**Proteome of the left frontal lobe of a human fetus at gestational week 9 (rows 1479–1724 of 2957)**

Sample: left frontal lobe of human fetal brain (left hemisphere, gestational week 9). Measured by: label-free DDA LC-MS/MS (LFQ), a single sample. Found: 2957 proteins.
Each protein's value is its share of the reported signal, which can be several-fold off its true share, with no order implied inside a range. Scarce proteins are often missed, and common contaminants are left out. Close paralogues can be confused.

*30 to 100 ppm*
* ABAT (4-aminobutyrate aminotransferase, mitochondrial) [P80404]
* ABCB6 (ATP-binding cassette sub-family B member 6) [Q9NP58]
* ABI2 (Abl interactor 2) [Q9NYB9]
* ACADVL (Very long-chain specific acyl-CoA dehydrogenase, mitochondrial) [P49748]
* ACBD7 (Acyl-CoA-binding domain-containing protein 7) [Q8N6N7]
* ACSL3 (Fatty acid CoA ligase Acsl3) [O95573]
* ADNP (Activity-dependent neuroprotector homeobox protein) [Q9H2P0]
* ADSL (Adenylosuccinate lyase) [P30566]
* AGAP1 (Arf-GAP with GTPase, ANK repeat and PH domain-containing protein 1) [Q9UPQ3]
* AK2 (Adenylate kinase 2, mitochondrial) [P54819]
* ALCAM (CD166 antigen) [Q13740]
* ALDH2 (Aldehyde dehydrogenase, mitochondrial) [P05091]
* ANK2 (Ankyrin-2) [Q01484]
* ANXA7 (Annexin A7) [P20073]
* AP1G1 (AP-1 complex subunit gamma-1) [O43747]
* AP1M1 (AP-1 complex subunit mu-1) [Q9BXS5]
* AP3D1 (AP-3 complex subunit delta-1) [O14617]
* APOE (Apolipoprotein E) [P02649]
* ARCN1 (Coatomer subunit delta) [P48444]
* ARFGAP1 (ADP-ribosylation factor GTPase-activating protein 1) [Q8N6T3]
* ARHGEF2 (Rho guanine nucleotide exchange factor 2) [Q92974]
* ATP1B3 (Sodium/potassium-transporting ATPase subunit beta-3) [P54709]
* ATP6V1H (V-type proton ATPase subunit H) [Q9UI12]
* ATXN2L (Ataxin-2-like protein) [Q8WWM7]
* BACC1 (BPTF-associated chromatin complex component 1) [Q8IXM2]
* BLVRA (Biliverdin reductase A) [P53004]
* BOLA2 (BolA-like protein 2) [Q9H3K6]
* BTF3L4 (Transcription factor BTF3 homolog 4) [Q96K17]
* BZW2 (eIF5-mimic protein 1) [Q9Y6E2]
* CAB39 (Calcium-binding protein 39) [Q9Y376]
* CADM4 (Cell adhesion molecule 4) [Q8NFZ8]
* CAPN2 (Calpain-2 catalytic subunit) [P17655]
* CAPNS1 (Calpain small subunit 1) [P04632]
* CCDC124 (Coiled-coil domain-containing protein 124) [Q96CT7]
* CCDC88A (Girdin) [Q3V6T2]
* CHAMP1 (Chromosome alignment-maintaining phosphoprotein 1) [Q96JM3]
* CISD1 (CDGSH iron-sulfur domain-containing protein 1) [Q9NZ45]
* CLASP1 (CLIP-associating protein 1) [Q7Z460]
* CLU (Clusterin) [P10909]
* CMPK1 (UMP-CMP kinase) [P30085]
* CNPY2 (Protein canopy homolog 2) [Q9Y2B0]
* COL18A1 (Collagen alpha-1(XVIII) chain) [P39060]
* COL6A1 (Collagen alpha-1(VI) chain) [P12109]
* COMT (Catechol O-methyltransferase) [P21964]
* COPG1 (Coatomer subunit gamma-1) [Q9Y678]
* COPG2 (Coatomer subunit gamma-2) [Q9UBF2]
* COPS5 (COP9 signalosome complex subunit 5) [Q92905]
* COPS6 (COP9 signalosome complex subunit 6) [Q7L5N1]
* COPS7B (COP9 signalosome complex subunit 7b) [Q9H9Q2]
* CPSF1 (Cleavage and polyadenylation specificity factor subunit 1) [Q10570]
* CSNK2A2 (Casein kinase II subunit alpha') [P19784]
* CTNNA2 (Catenin alpha-2) [P26232]
* CTPS2 (CTP synthase 2) [Q9NRF8]
* DCAF7 (DDB1- and CUL4-associated factor 7) [P61962]
* DCC (Netrin receptor DCC) [P43146]
* DCN (Decorin) [P07585]
* DCTN3 (Dynactin subunit 3) [O75935]
* DCUN1D1 (DCN1-like protein 1) [Q96GG9]
* DDOST (Dolichyl-diphosphooligosaccharide--protein glycosyltransferase 48 kDa subunit) [P39656]
* DDX21 (Nucleolar RNA helicase 2) [Q9NR30]
* DDX42 (ATP-dependent RNA helicase DDX42) [Q86XP3]
* DDX46 (Probable ATP-dependent RNA helicase DDX46) [Q7L014]
* DIAPH1 (Protein diaphanous homolog 1) [O60610]
* DNM1L (Dynamin-1-like protein) [O00429]
* DNM2 (Dynamin-2) [P50570]
* DNM3 (Dynamin-3) [Q9UQ16]
* DR1 (Protein Dr1) [Q01658]
* DRG1 (Developmentally-regulated GTP-binding protein 1) [Q9Y295]
* EIF1B (Eukaryotic translation initiation factor 1b) [O60739]
* EIF2AK2 (Interferon-induced, double-stranded RNA-activated protein kinase) [P19525]
* EIF4G2 (Eukaryotic translation initiation factor 4 gamma 2) [P78344]
* EML1 (Echinoderm microtubule-associated protein-like 1) [O00423]
* EML4 (Echinoderm microtubule-associated protein-like 4) [Q9HC35]
* ENOPH1 (Enolase-phosphatase E1) [Q9UHY7]
* ENSA (Alpha-endosulfine) [O43768]
* EPB41L1 (Band 4.1-like protein 1) [Q9H4G0]
* EPB41L2 (Band 4.1-like protein 2) [O43491]
* EPM2AIP1 (EPM2A-interacting protein 1) [Q7L775]
* EPS15L1 (Epidermal growth factor receptor substrate 15-like 1) [Q9UBC2]
* ESYT1 (Extended synaptotagmin-1) [Q9BSJ8]
* FAM3C (Protein FAM3C) [Q92520]
* FN3K (Fructosamine-3-kinase) [Q9H479]
* FTH1 (Ferritin heavy chain) [P02794]
* FXR2 (RNA-binding protein FXR2) [P51116]
* GABARAPL2 (Gamma-aminobutyric acid receptor-associated protein-like 2) [P60520]
* GET4 (Golgi to ER traffic protein 4 homolog) [Q7L5D6]
* GNA13 (Guanine nucleotide-binding protein subunit alpha-13) [Q14344]
* GNB4 (Guanine nucleotide-binding protein subunit beta-4) [Q9HAV0]
* GSTA4 (Glutathione S-transferase A4) [O15217]
* HAGH (Hydroxyacylglutathione hydrolase, mitochondrial) [Q16775]
* HINT2 (Adenosine 5'-monophosphoramidase HINT2) [Q9BX68]
* HSPA13 (Heat shock 70 kDa protein 13) [P48723]
* IARS2 (Isoleucine--tRNA ligase, mitochondrial) [Q9NSE4]
* ILKAP (Integrin-linked kinase-associated serine/threonine phosphatase 2C) [Q9H0C8]
* ILVBL (2-hydroxyacyl-CoA lyase 2) [A1L0T0]
* ISLR (Immunoglobulin superfamily containing leucine-rich repeat protein) [O14498]
* ISOC1 (Isochorismatase domain-containing protein 1) [Q96CN7]
* IST1 (IST1 homolog) [P53990]
* JAM3 (Junctional adhesion molecule C) [Q9BX67]
* KAT8 (Histone acetyltransferase KAT8) [Q9H7Z6]
* KDM1A (Lysine-specific histone demethylase 1A) [O60341]
* KGD4 (Alpha-ketoglutarate dehydrogenase component 4) [P82909]
* KHDRBS3 (KH domain-containing, RNA-binding, signal transduction-associated protein 3) [O75525]
* KIF15 (Kinesin-like protein KIF15) [Q9NS87]
* KIF21A (Kinesin-like protein KIF21A) [Q7Z4S6]
* KLC2 (Kinesin light chain 2) [Q9H0B6]
* KPNA1 (Importin subunit alpha-5) [P52294]
* L1CAM (Neural cell adhesion molecule L1) [P32004]
* LAMC1 (Laminin subunit gamma-1) [P11047]
* LANCL2 (LanC-like protein 2) [Q9NS86]
* LAP3 (Cytosol aminopeptidase) [P28838]
* LGALSL (Galectin-related protein) [Q3ZCW2]
* LIG3 (DNA ligase 3) [P49916]
* LMNA (Prelamin-A/C) [P02545]
* LNPK (Endoplasmic reticulum junction formation protein lunapark) [Q9C0E8]
* LONP1 (Lon protease homolog, mitochondrial) [P36776]
* LPCAT1 (Lysophosphatidylcholine acyltransferase 1) [Q8NF37]
* LYPLA2 (Acyl-protein thioesterase 2) [O95372]
* MAD2L1 (Mitotic spindle assembly checkpoint protein MAD2A) [Q13257]
* MANF (Mesencephalic astrocyte-derived neurotrophic factor) [P55145]
* MAP4K4 (Mitogen-activated protein kinase kinase kinase kinase 4) [O95819]
* MAVS (Mitochondrial antiviral-signaling protein) [Q7Z434]
* MBD3 (Methyl-CpG-binding domain protein 3) [O95983]
* MESD (LRP chaperone MESD) [Q14696]
* MEX3A (RNA-binding protein MEX3A) [A1L020]
* MLEC (Malectin) [Q14165]
* MRPL12 (Large ribosomal subunit protein bL12m) [P52815]
* MSI2 (RNA-binding protein Musashi homolog 2) [Q96DH6]
* MT-ND5 (NADH-ubiquinone oxidoreductase chain 5) [P03915]
* MTA1 (Metastasis-associated protein MTA1) [Q13330]
* MTAP (S-methyl-5'-thioadenosine phosphorylase) [Q13126]
* MYO5A (Unconventional myosin-Va) [Q9Y4I1]
* MYO6 (Unconventional myosin-VI) [Q9UM54]
* NANS (N-acetylneuraminate-9-phosphate synthase) [Q9NR45]
* NBEA (Neurobeachin) [Q8NFP9]
* NDUFA11 (NADH dehydrogenase [ubiquinone] 1 alpha subcomplex subunit 11) [Q86Y39]
* NDUFA12 (NADH dehydrogenase [ubiquinone] 1 alpha subcomplex subunit 12) [Q9UI09]
* NDUFA3 (NADH dehydrogenase [ubiquinone] 1 alpha subcomplex subunit 3) [O95167]
* NDUFA8 (NADH dehydrogenase [ubiquinone] 1 alpha subcomplex subunit 8) [P51970]
* NDUFAB1 (Acyl carrier protein, mitochondrial) [O14561]
* NDUFAF2 (NADH dehydrogenase [ubiquinone] 1 alpha subcomplex assembly factor 2) [Q8N183]
* NELFB (Negative elongation factor B) [Q8WX92]
* NFIX (Nuclear factor 1 X-type) [Q14938]
* NHLRC2 (NHL repeat-containing protein 2) [Q8NBF2]
* NID2 (Nidogen-2) [Q14112]
* NOP58 (Nucleolar protein 58) [Q9Y2X3]
* NRCAM (Neuronal cell adhesion molecule) [Q92823]
* NUCB2 (Nucleobindin-2) [P80303]
* NUP155 (Nuclear pore complex protein Nup155) [O75694]
* NUP210 (Nuclear pore membrane glycoprotein 210) [Q8TEM1]
* NUP54 (Nucleoporin p54) [Q7Z3B4]
* NUP85 (Nuclear pore complex protein Nup85) [Q9BW27]
* NXF1 (Nuclear RNA export factor 1) [Q9UBU9]
* OSBPL8 (Oxysterol-binding protein-related protein 8) [Q9BZF1]
* PAK1 (Serine/threonine-protein kinase PAK 1) [Q13153]
* PBK (Lymphokine-activated killer T-cell-originated protein kinase) [Q96KB5]
* PCYOX1 (Prenylcysteine oxidase 1) [Q9UHG3]
* PDE6D (Retinal rod rhodopsin-sensitive cGMP 3',5'-cyclic phosphodiesterase subunit delta) [O43924]
* PDS5B (Sister chromatid cohesion protein PDS5 homolog B) [Q9NTI5]
* PEPD (Xaa-Pro dipeptidase) [P12955]
* PGRMC2 (Membrane-associated progesterone receptor component 2) [O15173]
* PHF6 (PHD finger protein 6) [Q8IWS0]
* PHIP (PH-interacting protein) [Q8WWQ0]
* PHYHIPL (Phytanoyl-CoA hydroxylase-interacting protein-like) [Q96FC7]
* PITHD1 (PITH domain-containing protein 1) [Q9GZP4]
* PITPNA (Phosphatidylinositol transfer protein alpha isoform) [Q00169]
* PLPBP (Pyridoxal phosphate homeostasis protein) [O94903]
* PLXNB2 (Plexin-B2) [O15031]
* PNP (Purine nucleoside phosphorylase) [P00491]
* POLE3 (DNA polymerase epsilon subunit 3) [Q9NRF9]
* POLR2A (DNA-directed RNA polymerase II subunit RPB1) [P24928]
* POLR2B (DNA-directed RNA polymerase II subunit RPB2) [P30876]
* POLR2C (DNA-directed RNA polymerase II subunit RPB3) [P19387]
* POLR2E (DNA-directed RNA polymerases I, II, and III subunit RPABC1) [P19388]
* POLR2H (DNA-directed RNA polymerases I, II, and III subunit RPABC3) [P52434]
* PPM1B (Protein phosphatase 1B) [O75688]
* PPP3R1 (Calcineurin subunit B type 1) [P63098]
* PPP4R2 (Serine/threonine-protein phosphatase 4 regulatory subunit 2) [Q9NY27]
* PRPSAP1 (Phosphoribosyl pyrophosphate synthase-associated protein 1) [Q14558]
* PSMA2 (Proteasome subunit alpha type-2) [P25787]
* PSME1 (Proteasome activator complex subunit 1) [Q06323]
* PTK7 (Inactive tyrosine-protein kinase 7) [Q13308]
* RAB4A (Ras-related protein Rab-4A) [P20338]
* RAD21 (Double-strand-break repair protein rad21 homolog) [O60216]
* RANBP2 (E3 SUMO-protein ligase RanBP2) [P49792]
* RANBP3 (Ran-binding protein 3) [Q9H6Z4]
* RAP1GDS1 (Rap1 GTPase-GDP dissociation stimulator 1) [P52306]
* RBM22 (Pre-mRNA-splicing factor RBM22) [Q9NW64]
* RBM3 (RNA-binding protein 3) [P98179]
* RFC3 (Replication factor C subunit 3) [P40938]
* RNMT (mRNA cap guanine-N(7) methyltransferase) [O43148]
* RPL38 (Large ribosomal subunit protein eL38) [P63173]
* RPS29 (Small ribosomal subunit protein uS14) [P62273]
* RRM2 (Ribonucleoside-diphosphate reductase subunit M2) [P31350]
* RSL1D1 (Ribosomal L1 domain-containing protein 1) [O76021]
* SART1 (U4/U6.U5 tri-snRNP-associated protein 1) [O43290]
* SCAF4 (SR-related and CTD-associated factor 4) [O95104]
* SCARB2 (Lysosome membrane protein 2) [Q14108]
* SDHB (Succinate dehydrogenase [ubiquinone] iron-sulfur subunit, mitochondrial) [P21912]
* SEC24C (Protein transport protein Sec24C) [P53992]
* SEC31A (Protein transport protein Sec31A) [O94979]
* SERPINB6 (Serpin B6) [P35237]
* SERPINF1 (Pigment epithelium-derived factor) [P36955]
* SLTM (SAFB-like transcription modulator) [Q9NWH9]
* SMARCC1 (SWI/SNF complex subunit SMARCC1) [Q92922]
* SMARCD1 (SWI/SNF-related matrix-associated actin-dependent regulator of chromatin subfamily D member 1) [Q96GM5]
* SNX12 (Sorting nexin-12) [Q9UMY4]
* SON (Protein SON) [P18583]
* SRM (Spermidine synthase) [P19623]
* SRPK2 (SRSF protein kinase 2) [P78362]
* SRR (Serine racemase) [Q9GZT4]
* SRSF11 (Serine/arginine-rich splicing factor 11) [Q05519]
* STAG2 (Cohesin subunit SA-2) [Q8N3U4]
* STX1B (Syntaxin-1B) [P61266]
* TGM2 (Protein-glutamine gamma-glutamyltransferase 2) [P21980]
* THOP1 (Thimet oligopeptidase) [P52888]
* THUMPD1 (THUMP domain-containing protein 1) [Q9NXG2]
* THYN1 (Thymocyte nuclear protein 1) [Q9P016]
* TIA1 (Cytotoxic granule associated RNA binding protein TIA1) [P31483]
* TIMM50 (Mitochondrial import inner membrane translocase subunit TIM50) [Q3ZCQ8]
* TJP1 (Tight junction protein 1) [Q07157]
* TM9SF2 (Transmembrane 9 superfamily member 2) [Q99805]
* TMEM33 (Transmembrane protein 33) [P57088]
* TOMM70 (Mitochondrial import receptor subunit TOM70) [O94826]
* TOP1 (DNA topoisomerase 1) [P11387]
* TOP2A (DNA topoisomerase 2-alpha) [P11388]
* TPD52L2 (Tumor protein D54) [O43399]
* TPP2 (Tripeptidyl-peptidase 2) [P29144]
* TSG101 (Tumor susceptibility gene 101 protein) [Q99816]
* TWF2 (Twinfilin-2) [Q6IBS0]
* UBA3 (NEDD8-activating enzyme E1 catalytic subunit) [Q8TBC4]
* UBA6 (Ubiquitin-like modifier-activating enzyme 6) [A0AVT1]
* UBLCP1 (Ubiquitin-like domain-containing CTD phosphatase 1) [Q8WVY7]
* UBXN7 (UBX domain-containing protein 7) [O94888]
* UCHL3 (Ubiquitin carboxyl-terminal hydrolase isozyme L3) [P15374]
* USP10 (Ubiquitin carboxyl-terminal hydrolase 10) [Q14694]
* USP39 (Ubiquitin carboxyl-terminal hydrolase 39) [Q53GS9]
* VPS26B (Vacuolar protein sorting-associated protein 26B) [Q4G0F5]
* VPS4A (Vacuolar protein sorting-associated protein 4A) [Q9UN37]
* VPS52 (Vacuolar protein sorting-associated protein 52 homolog) [Q8N1B4]
* VRK1 (Serine/threonine-protein kinase VRK1) [Q99986]
* WBP11 (WW domain-binding protein 11) [Q9Y2W2]
* YARS1 (Tyrosine--tRNA ligase, cytoplasmic) [P54577]
* YTHDC1 (YTH domain-containing protein 1) [Q96MU7]
* ZC3HAV1L (Zinc finger CCCH-type antiviral protein 1-like) [Q96H79]
* ZNF326 (DBIRD complex subunit ZNF326) [Q5BKZ1]